Title: TUBB2B Tubulin beta chain, Gallus gallus [A0A8V0YCW1]

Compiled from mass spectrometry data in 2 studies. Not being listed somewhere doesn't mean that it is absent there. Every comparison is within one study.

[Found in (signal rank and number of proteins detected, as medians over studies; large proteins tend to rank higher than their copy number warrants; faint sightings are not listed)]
* liver | no. 330 of 5300 (1 study)
* DT40 cells | no. 800 of 6100 (1 study)

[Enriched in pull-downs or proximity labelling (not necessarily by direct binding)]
* pull-downs of centriolar satellites from sucrose gradient fractions of chicken CEP152 knockout DT40 cells expressing PCM1-GFP | anti-GFP pull-down of PCM1-GFP vs IgG control pull-down, in CEP152 knockout cells | quantified only in anti-GFP PCM1 (n=3)